## LOC107937317 (Complex III subunit II) in Gossypium hirsutum

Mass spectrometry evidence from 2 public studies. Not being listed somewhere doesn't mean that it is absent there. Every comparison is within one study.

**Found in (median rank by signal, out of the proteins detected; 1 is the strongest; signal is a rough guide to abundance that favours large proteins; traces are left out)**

- mature pollen [rank 100 of 4400 (1 study)]
- pollen, binucleate microspore stage [rank 200 of 4500 (1 study)]
- pollen, tetrad stage [rank 460 of 4400 (1 study)]
- pollen [rank 200 of 810 (1 study)]
- anther [rank 420 of 3100 (1 study)]
- pollen, uninucleate microspore stage [rank 680 of 4400 (1 study)]
- leaf [rank 2100 of 3000 (1 study)]